## CTHT_0006170 – RuvB-like helicase in Chaetomium thermophilum

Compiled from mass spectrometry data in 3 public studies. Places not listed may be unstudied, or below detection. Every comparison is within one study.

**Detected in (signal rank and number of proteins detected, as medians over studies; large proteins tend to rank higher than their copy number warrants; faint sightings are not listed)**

- mycelium	#340 of 3700 (1 study)
- cultured cells	#920 of 5000 (1 study)

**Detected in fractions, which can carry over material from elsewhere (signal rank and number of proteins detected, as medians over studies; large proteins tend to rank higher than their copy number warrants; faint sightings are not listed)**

- cultured cells, high-molecular-weight SEC fractions	#370 of 3000 (1 study)